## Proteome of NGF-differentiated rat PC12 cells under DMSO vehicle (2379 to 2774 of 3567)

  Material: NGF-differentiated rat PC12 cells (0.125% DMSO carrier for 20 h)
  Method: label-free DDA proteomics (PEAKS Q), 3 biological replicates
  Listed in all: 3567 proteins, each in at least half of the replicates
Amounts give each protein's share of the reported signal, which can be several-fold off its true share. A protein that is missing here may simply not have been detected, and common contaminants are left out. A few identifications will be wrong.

2379. Bccip [D3ZB65]: 37 ppm
2380. RGD1562451 [D3ZSR2]: 37 ppm
2381. Ppp5c [P53042]: 37 ppm
2382. Rprd2 [A0A0G2JTD1]: 37 ppm
2383. Rer1 [Q498C8]: 37 ppm
2384. Relch [D3ZJ01]: 37 ppm
2385. Stx1b [P61265]: 37 ppm
2386. Cand2 [Q9R0L4]: 37 ppm
2387. Nub1 [F7ES73]: 37 ppm
2388. Prune2 [Q5BJR4]: 37 ppm
2389. Prpf38a [D3ZGL5]: 37 ppm
2390. Ggt7 [Q99MZ4]: 37 ppm
2391. Suox [Q07116]: 37 ppm
2392. Cpd [Q9JHW1]: 37 ppm
2393. Pmpca [P20069]: 37 ppm
2394. Mtmr6 [A0A0G2JXT6]: 37 ppm
2395. Pygl [P09811]: 36 ppm
2396. Anapc2 [B2RYJ1]: 36 ppm
2397. Mccc2 [Q5XIT9]: 36 ppm
2398. Gar1 [Q6AYA1]: 36 ppm
2399. Timm8a [Q9WVA1]: 36 ppm
2400. Dhx29 [D3ZHW0]: 36 ppm
2401. Eml3 [D4A4R1]: 36 ppm
2402. Mad2l1 [D4ACM2]: 36 ppm
2403. Snrpg [B5DEP7]: 36 ppm
2404. Rbmxrtl [P84586]: 36 ppm
2405. Tmod2 [P70566]: 36 ppm
2406. Exosc8 [A0A0G2K5A0]: 36 ppm
2407. Ggact [Q4KM86]: 36 ppm
2408. Tsg101 [Q6IRE4]: 36 ppm
2409. Tpm1 [A0A0G2JSQ4]: 36 ppm
2410. Trip10 [P97531]: 36 ppm
2411. Amph [O08838]: 36 ppm
2412. Fads2 [Q9Z122]: 36 ppm
2413. Wdhd1 [D3ZN63]: 36 ppm
2414. Lage3 [D3ZPW6]: 36 ppm
2415. Ociad1 [Q5XIG4]: 36 ppm
2416. Ndufb11 [D4A7L4]: 36 ppm
2417. Ncstn [Q8CGU6]: 36 ppm
2418. Ace [P47820]: 36 ppm
2419. Tsc22d1 [P62501]: 36 ppm
2420. Pex14 [Q642G4]: 35 ppm
2421. Srek1 [Q9JKL7]: 35 ppm
2422. Tusc3 [A0A0G2KAE2]: 35 ppm
2423. Arih2 [D3ZJB8]: 35 ppm
2424. Cpne3 [D3ZLA3]: 35 ppm
2425. Psmg2 [D3ZAQ4]: 35 ppm
2426. Tmtc3 [D3ZUJ8]: 35 ppm
2427. Sec24a [D3ZZA8]: 35 ppm
2428. Dnajb6 [Q6AYU3]: 35 ppm
2429. Dhx58 [D3ZD46]: 35 ppm
2430. Sardh [Q64380]: 35 ppm
2431. Nup107 [P52590]: 35 ppm
2432. Akr7a2 [Q8CG45]: 35 ppm
2433. Gpsm1 [Q9R080]: 35 ppm
2434. Mtch1 [B0BN30]: 35 ppm
2435. Pi4k2a [Q99M64]: 35 ppm
2436. Gpat3 [Q4V8J4]: 35 ppm
2437. Vps53 [D3ZPE5]: 35 ppm
2438. Cog4 [D3ZZM3]: 35 ppm
2439. Rab27a [P23640]: 35 ppm
2440. Pnpla7 [Q5BK26]: 35 ppm
2441. Smc3 [P97690]: 35 ppm
2442. Hsdl2 [Q4V8F9]: 35 ppm
2443. Ak4 [Q9WUS0]: 35 ppm
2444. Sympk [A0A0G2K1E5]: 35 ppm
2445. Prkaca [P27791]: 34 ppm
2446. Zyx [D4A7U1]: 34 ppm
2447. Map7 [A0A0G2KB52]: 34 ppm
2448. Cog7 [Q3T1G7]: 34 ppm
2449. Tmem126a [Q5HZA9]: 34 ppm
2450. Sarm1 [D3ZUM2]: 34 ppm
2451. Slc12a2 [E9PTX9]: 34 ppm
2452. Exosc5 [F1LSX7]: 34 ppm
2453. Ipo11 [M0R8E8]: 34 ppm
2454. Stxbp2 [Q62753]: 34 ppm
2455. Ldhb [P42123]: 34 ppm
2456. Rab13 [P35286]: 34 ppm
2457. Elp1 [Q8VHU4]: 34 ppm
2458. Ago2 [Q9QZ81]: 34 ppm
2459. Eif2b1 [A0A0U1RRY3]: 34 ppm
2460. Tsen34 [Q5XIB7]: 34 ppm
2461. Rbm10 [P70501]: 34 ppm
2462. Mt-nd5 [P11661]: 34 ppm
2463. Ppp2r5a [D3ZDI7]: 34 ppm
2464. Zfpl1 [M0RCA3]: 34 ppm
2465. LOC685171 [D3ZK65]: 34 ppm
2466. Trip11 [D4ABD7]: 34 ppm
2467. Acsl6 [P33124]: 34 ppm
2468. Ppp1r21 [F1LYZ8]: 34 ppm
2469. Lrba [A0A0G2JYI0]: 33 ppm
2470. Gsk3a [P18265]: 33 ppm
2471. Tmem87a [D4A017]: 33 ppm
2472. Rab8a [P35280]: 33 ppm
2473. Lrch4 [E9PSW6]: 33 ppm
2474. Ndufs5 [B5DEL8]: 33 ppm
2475. Pitrm1 [A0A0G2K6D5]: 33 ppm
2476. Clip1 [A0A0G2K681]: 33 ppm
2477. Fndc3a [D3ZEA0]: 33 ppm
2478. Adprhl2 [B0K017]: 33 ppm
2479. Htatsf1 [D4A997]: 33 ppm
2480. Mrpl40 [P83565]: 33 ppm
2481. Srpk2 [A0A0G2JX62]: 33 ppm
2482. Rab23 [D3ZRM5]: 33 ppm
2483. Ptpn1 [P20417]: 33 ppm
2484. Zfp330 [D3ZSN4]: 33 ppm
2485. Ebna1bp2 [Q5M920]: 33 ppm
2486. Acp6 [Q4FZU0]: 33 ppm
2487. Nt5c3a [B2GUX5]: 33 ppm
2488. Swi5 [Q63ZV7]: 33 ppm
2489. Edc3 [F1M7Z1]: 33 ppm
2490. Ap3m2 [P53678]: 33 ppm
2491. Mrps23 [D3ZIN7]: 33 ppm
2492. Gns [Q32KJ5]: 33 ppm
2493. Ptpn6 [P81718]: 32 ppm
2494. Arrb1 [P29066]: 32 ppm
2495. Fam91a1 [B2RYP3]: 32 ppm
2496. P4ha2 [D3ZGT6]: 32 ppm
2497. Kif11 [F1MAB8]: 32 ppm
2498. Naa25 [Q6QI44]: 32 ppm
2499. Rnf2 [Q4KLY4]: 32 ppm
2500. Dlg1 [Q62696]: 32 ppm
2501. Gstm4 [Q5BK56]: 32 ppm
2502. Cul1 [B1WBY1]: 32 ppm
2503. Ppp2r5d [F1MAA3]: 32 ppm
2504. Pgap1 [Q765A7]: 32 ppm
2505. Bicd2 [Q496Z1]: 32 ppm
2506. Wdr26 [F1LTR1]: 32 ppm
2507. Mycbp [D4A7F2]: 32 ppm
2508. Nubp1 [Q5I0L4]: 32 ppm
2509. Cyb5r4 [Q68EJ0]: 32 ppm
2510. Gosr2 [O35165]: 32 ppm
2511. Smpd4 [F1MAK9]: 32 ppm
2512. Sbds [Q5RK30]: 32 ppm
2513. Tnks1bp1 [D3ZF26]: 32 ppm
2514. Wdr11 [D3Z9L5]: 32 ppm
2515. Rap1gds1 [A0A0G2K1D2]: 32 ppm
2516. Mpst [P97532]: 32 ppm
2517. Maged1 [Q9ES73]: 32 ppm
2518. Dhodh [Q63707]: 32 ppm
2519. Smn1 [O35876]: 32 ppm
2520. Ate1 [A0A0G2JX45]: 32 ppm
2521. Rrm2 [Q4KLN6]: 32 ppm
2522. Stat3 [P52631]: 32 ppm
2523. Cstf1 [Q5BJQ6]: 32 ppm
2524. Prkaa2 [Q09137]: 31 ppm
2525. Aldh1a2 [Q63639]: 31 ppm
2526. Ppih [D4A5R0]: 31 ppm
2527. Ifitm2 [Q9R175]: 31 ppm
2528. Cd2bp2 [B4F786]: 31 ppm
2529. Mapk14 [P70618]: 31 ppm
2530. Cbfb [Q66HA7]: 31 ppm
2531. Arl6 [B1WC73]: 31 ppm
2532. Sec11a [P42667]: 31 ppm
2533. Brd4 [D3ZGX8]: 31 ppm
2534. Skiv2l [A0A0G2QC02]: 31 ppm
2535. Strip1 [G3V8E2]: 31 ppm
2536. Fam241b [B0BMZ1]: 31 ppm
2537. Agpat2 [D4AC45]: 31 ppm
2538. Spryd4 [Q4FZT8]: 31 ppm
2539. Ncoa5 [D3ZEI6]: 31 ppm
2540. Mecp2 [Q00566]: 31 ppm
2541. Cox7a2l [D3ZYX8]: 31 ppm
2542. Tead1 [A0A0G2K2N3]: 31 ppm
2543. Thoc3 [B5DEY5]: 31 ppm
2544. Scfd2 [Q5U2R9]: 31 ppm
2545. Ctnnbl1 [Q4V8K2]: 31 ppm
2546. Parva [Q9HB97]: 31 ppm
2547. Ndufb8 [B2RYS8]: 31 ppm
2548. Arfgef2 [Q7TSU1]: 31 ppm
2549. Stom [Q5XI04]: 31 ppm
2550. Rpap3 [Q68FQ7]: 31 ppm
2551. Gfpt2 [Q4KMC4]: 31 ppm
2552. Cog2 [D3ZT01]: 30 ppm
2553. Lrrc47 [F1LT49]: 30 ppm
2554. Rbm22 [Q4V7D7]: 30 ppm
2555. Ndufa2 [D3ZS58]: 30 ppm
2556. Map2k2 [P36506]: 30 ppm
2557. Pnpt1 [G3V6G7]: 30 ppm
2558. Cyct [P10715]: 30 ppm
2559. Map2 [P15146]: 30 ppm
2560. Sirt2 [Q5RJQ4]: 30 ppm
2561. Csk [P32577]: 30 ppm
2562. Abhd12 [Q6AYT7]: 30 ppm
2563. Dhps [Q6AY53]: 30 ppm
2564. Pes1 [Q3B8N8]: 30 ppm
2565. Npc1 [G3V7K5]: 30 ppm
2566. Zc3h11a [Q0ZFS5]: 30 ppm
2567. Eps15 [E9PSY8]: 30 ppm
2568. Lrrc57 [Q5FVI3]: 30 ppm
2569. Btaf1 [F1LW16]: 30 ppm
2570. Dhrs7b [Q5RJY4]: 30 ppm
2571. Sdf4 [Q91ZS3]: 30 ppm
2572. Acsl5 [O88813]: 30 ppm
2573. Naxd [D4AAT7]: 30 ppm
2574. Gpc1 [P35053]: 30 ppm
2575. Pls1 [A0A0G2QC04]: 30 ppm
2576. Rps6ka6 [F1LYL8]: 30 ppm
2577. Denr [D3ZU54]: 30 ppm
2578. LOC100911727 [F1M8E6]: 29 ppm
2579. Ythdf3 [D3ZIY3]: 29 ppm
2580. Elac2 [Q8CGS5]: 29 ppm
2581. Synrg [Q9JKC9]: 29 ppm
2582. LOC102552549 [M0RCG2]: 29 ppm
2583. Ndc1 [Q6AXN4]: 29 ppm
2584. Mrpl41 [Q5BJX1]: 29 ppm
2585. Gopc [B4F775]: 29 ppm
2586. Ik [Q66HG8]: 29 ppm
2587. Ppm1a [P20650]: 29 ppm
2588. Mrpl15 [A0A0G2K9B4]: 29 ppm
2589. Sptb [A0A140UHX6]: 29 ppm
2590. Atad2 [D3ZJD2]: 29 ppm
2591. Uba52 [P62986]: 29 ppm
2592. Myo1b [Q05096]: 29 ppm
2593. Camsap3 [D3ZXQ2]: 29 ppm
2594. Polr2d [D4A259]: 29 ppm
2595. Abi2 [F1LYA6]: 29 ppm
2596. Wipi2 [Q6AY57]: 29 ppm
2597. Slc39a10 [D4A517]: 29 ppm
2598. Mycbp2 [D4A2D3]: 29 ppm
2599. Golga3 [D3ZLD5]: 29 ppm
2600. Kif21a [D3ZCG2]: 29 ppm
2601. Emc4 [D4A0W1]: 29 ppm
2602. Cdk5rap3 [Q9JLH7]: 29 ppm
2603. Tbc1d17 [B1H264]: 29 ppm
2604. Mtarc2 [O88994]: 29 ppm
2605. Mob1a [Q3T1J9]: 29 ppm
2606. Nagk [P81799]: 29 ppm
2607. Smarcd2 [O54772]: 29 ppm
2608. Exosc9 [Q4QR75]: 29 ppm
2609. Vps51 [F1M4I4]: 29 ppm
2610. Gna11 [Q9JID2]: 29 ppm
2611. Eipr1 [Q5PPK9]: 29 ppm
2612. Ppp3ca [P63329]: 29 ppm
2613. Syn1 [P09951]: 29 ppm
2614. Ciao1 [Q5M7T1]: 29 ppm
2615. Gsta6 [Q6AXY0]: 29 ppm
2616. Ddx27 [B1H269]: 29 ppm
2617. Lrch3 [D4A8M4]: 29 ppm
2618. Trmt61a [Q6AY46]: 29 ppm
2619. Rsl1d1l1 [M0RCH8]: 29 ppm
2620. Arhgef7 [O55043]: 29 ppm
2621. Ythdf1 [Q4V8J6]: 29 ppm
2622. Cstf3 [F1M4W7]: 28 ppm
2623. Slc18a1 [Q01818]: 28 ppm
2624. Pdpk1 [O55173]: 28 ppm
2625. Mink1 [F1LP90]: 28 ppm
2626. Phf6 [D3ZQV8]: 28 ppm
2627. Rad23a [A0A0G2K7M2]: 28 ppm
2628. Plgrkt [D4ACN8]: 28 ppm
2629. Pacs1 [O88588]: 28 ppm
2630. Mff [Q4KM98]: 28 ppm
2631. Rcor3 [B5DFE7]: 28 ppm
2632. Fdxr [P56522]: 28 ppm
2633. LOC679863 [D4ACZ5]: 28 ppm
2634. Dnajc8 [Q642C0]: 28 ppm
2635. Exoc4 [Q62824]: 28 ppm
2636. Rras2 [Q5BJU0]: 28 ppm
2637. Ddx50 [D3ZG48]: 28 ppm
2638. Tbce [Q5FVQ9]: 28 ppm
2639. Fcsk [A0A0G2JVI4]: 28 ppm
2640. Abcf3 [Q66H39]: 27 ppm
2641. Mta3 [A0A0G2JTK6]: 27 ppm
2642. Gucy1a1 [P19686]: 27 ppm
2643. Smc2 [D4A5Q2]: 27 ppm
2644. Camk2g [P11730]: 27 ppm
2645. Pnma2 [D4A068]: 27 ppm
2646. Kif13b [A0A0G2K8Z9]: 27 ppm
2647. Ndufs8 [B0BNE6]: 27 ppm
2648. Ahi1 [Q6DTM3]: 27 ppm
2649. Rbbp9 [O88350]: 27 ppm
2650. Nosip [D3ZH12]: 27 ppm
2651. Nherf2 [Q920G2]: 27 ppm
2652. Yipf4 [Q5M7T4]: 27 ppm
2653. Camk1 [Q63450]: 27 ppm
2654. Zfp185 [A0A0G2JUQ6]: 27 ppm
2655. Cpsf3 [G3V6W7]: 27 ppm
2656. Vps33b [Q63616]: 27 ppm
2657. Zw10 [Q4V8C2]: 27 ppm
2658. Palm [Q920Q0]: 27 ppm
2659. Commd4 [A0A0G2K6N9]: 27 ppm
2660. Gtpbp1 [D2XV59]: 27 ppm
2661. Syt2 [P29101]: 27 ppm
2662. Pkn1 [Q63433]: 27 ppm
2663. Arhgap17 [Q99N37]: 27 ppm
2664. Nol6 [A0A0G2QC27]: 27 ppm
2665. Abcc1 [Q8CG09]: 27 ppm
2666. Fitm2 [D3ZWT2]: 26 ppm
2667. Slc7a14 [A0A0G2K1G8]: 26 ppm
2668. Fam177a1 [D3ZIM7]: 26 ppm
2669. Terf2ip [Q5EAN7]: 26 ppm
2670. Sel1l [Q80Z70]: 26 ppm
2671. Vamp7 [Q9JHW5]: 26 ppm
2672. Kpna4 [Q56R17]: 26 ppm
2673. Bpnt2 [D4AD37]: 26 ppm
2674. Use1 [F1LQ22]: 26 ppm
2675. Niban2 [B4F7E8]: 26 ppm
2676. Mospd2 [A0A0G2K8D1]: 26 ppm
2677. Faf1 [Q924K2]: 26 ppm
2678. Fuca1 [P17164]: 26 ppm
2679. Cops7b [D3ZU52]: 26 ppm
2680. Atg16l1 [A0A0G2K9U6]: 26 ppm
2681. Phox2b [M0RCB5]: 26 ppm
2682. Camk1d [F1LVR4]: 26 ppm
2683. Fkbp11 [G3V7V5]: 26 ppm
2684. Pnpla6 [M0R715]: 26 ppm
2685. Armc8 [F1M943]: 26 ppm
2686. Washc2 [Q80X08]: 26 ppm
2687. Klc4 [Q5PQM2]: 26 ppm
2688. Atad3a [Q3KRE0]: 26 ppm
2689. Stk26 [F1LXV3]: 26 ppm
2690. Prpf3 [A0A0G2JTI7]: 26 ppm
2691. Map6 [Q63560]: 26 ppm
2692. Trim47 [D3ZA22]: 26 ppm
2693. Tmem30a [Q6AY41]: 26 ppm
2694. Inpp5k [A0A0G2K5K7]: 26 ppm
2695. Vps37c [B5DFF4]: 26 ppm
2696. Nelfa [Q5U2N1]: 26 ppm
2697. Rnf114 [Q6J2U6]: 26 ppm
2698. Tmem214 [A1L1L2]: 26 ppm
2699. Strn4 [F1M6V8]: 26 ppm
2700. Ppp2r5c [A0A0G2JZD1]: 26 ppm
2701. Itsn2 [M0R7A6]: 26 ppm
2702. Galk2 [Q5XIG6]: 26 ppm
2703. Nes [P21263]: 26 ppm
2704. Mrps22 [Q0D2L2]: 26 ppm
2705. Arhgef25 [Q6P720]: 26 ppm
2706. Fcho2 [D3ZYR1]: 26 ppm
2707. Anln [D4A0V6]: 26 ppm
2708. Ccdc115 [B2GV96]: 26 ppm
2709. U2surp [D3ZAI0]: 25 ppm
2710. Bri3bp [Q5U3Z5]: 25 ppm
2711. RragB [Q63487]: 25 ppm
2712. Hpf1 [D3ZMN2]: 25 ppm
2713. Comtd1 [D3ZM21]: 25 ppm
2714. Rbms1 [Q5PQP1]: 25 ppm
2715. Tead2 [B5DF69]: 25 ppm
2716. Cbl [D3ZV15]: 25 ppm
2717. Gnpnat1 [B1H249]: 25 ppm
2718. Plxna4 [D3ZES7]: 25 ppm
2719. Usp15 [Q9R085]: 25 ppm
2720. Ube2g2 [B2RYD0]: 25 ppm
2721. Cul4a [B2RYJ3]: 25 ppm
2722. Stat5b [P52632]: 25 ppm
2723. Tnpo2 [D3ZER6]: 25 ppm
2724. Ctr9 [G3V897]: 25 ppm
2725. Acbd6 [Q5RJK8]: 25 ppm
2726. Wdr36 [M0RAY7]: 25 ppm
2727. Ptms [P04550]: 25 ppm
2728. Ube4b [F1M8V2]: 25 ppm
2729. Src [Q9WUD9]: 25 ppm
2730. Vps13c [D4A4K4]: 25 ppm
2731. Kif15 [Q7TSP2]: 25 ppm
2732. Aagab [Q9R0Z7]: 25 ppm
2733. Nat10 [A0A0G2JV51]: 25 ppm
2734. Fnbp1 [Q8R511]: 25 ppm
2735. Ddx18 [Q5XHY0]: 25 ppm
2736. Dhx30 [Q5BJS0]: 25 ppm
2737. Atp2b3 [Q64568]: 25 ppm
2738. Dap3 [A0A0G2K264]: 25 ppm
2739. Cyb5a [P00173]: 25 ppm
2740. Brd2 [Q6MGA9]: 25 ppm
2741. Irf6 [D4AAV0]: 25 ppm
2742. Unc45a [Q32PZ3]: 25 ppm
2743. Ilkap [Q9Z1Z6]: 24 ppm
2744. Anapc4 [D3ZUB7]: 24 ppm
2745. Csnk1d [Q06486]: 24 ppm
2746. Snf8 [Q5RK19]: 24 ppm
2747. Birc6 [A0A0G2JZ53]: 24 ppm
2748. B3gat3 [B2GV35]: 24 ppm
2749. Casp7 [O88550]: 24 ppm
2750. Ppp1r13l [F1LW07]: 24 ppm
2751. Pcca [P14882]: 24 ppm
2752. Sfxn3 [Q9JHY2]: 24 ppm
2753. Adprh [Q02589]: 24 ppm
2754. Parn [A0A0G2K6N8]: 24 ppm
2755. Uxs1 [Q5PQX0]: 24 ppm
2756. Mbd3 [F7EY92]: 24 ppm
2757. Tp53rk [D3ZCD7]: 24 ppm
2758. Ppox [D3ZVN7]: 24 ppm
2759. Tmem106b [Q6AYA5]: 24 ppm
2760. Araf [P14056]: 24 ppm
2761. Wfs1 [E9PT53]: 24 ppm
2762. Peg3 [D4AB33]: 24 ppm
2763. Cluh [A0A0U1RRV5]: 24 ppm
2764. Nfu1 [D3ZA85]: 24 ppm
2765. Rab8b [P70550]: 24 ppm
2766. Anapc7 [D3ZIT4]: 24 ppm
2767. Ripor2 [Q7TP54]: 24 ppm
2768. Ndufs6 [P52504]: 23 ppm
2769. Gtf2b [P62916]: 23 ppm
2770. Usp4 [B2GUZ1]: 23 ppm
2771. Camlg [Q6DGG9]: 23 ppm
2772. Msto1 [D3ZMW3]: 23 ppm
2773. Ggct [D3ZPV8]: 23 ppm
2774. RGD1566265 [G3V6A6]: 23 ppm